## Small molecules identified in lemon peel (Citrus limon)

Lemon peel was frozen, extracted with ethanol and profiled by reverse-phase liquid chromatography with tandem mass spectrometry in positive ion mode within a food metabolomics survey. Commercial citrus is often treated after harvest with fungicides that stay mostly on the peel. Compounds were identified by spectral library matching, so the list is incomplete.

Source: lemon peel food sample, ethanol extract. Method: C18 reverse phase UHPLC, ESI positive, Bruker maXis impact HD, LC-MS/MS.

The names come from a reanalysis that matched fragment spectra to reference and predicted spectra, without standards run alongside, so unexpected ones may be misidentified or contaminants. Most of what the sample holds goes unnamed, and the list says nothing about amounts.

• Citric acid
• Citropten
• Heraclenol
• Imazalil
• N-Methyltyramine
• N6-Threonylcarbamoyladenosine
• Tetrahydroharman-3-carboxylic acid
• Thiabendazole
• Tryptophan

Citropten and the furanocoumarin heraclenol are coumarins characteristic of citrus peel. Imazalil and thiabendazole are fungicides applied to citrus fruit after harvest, so they are residues and not plant metabolites.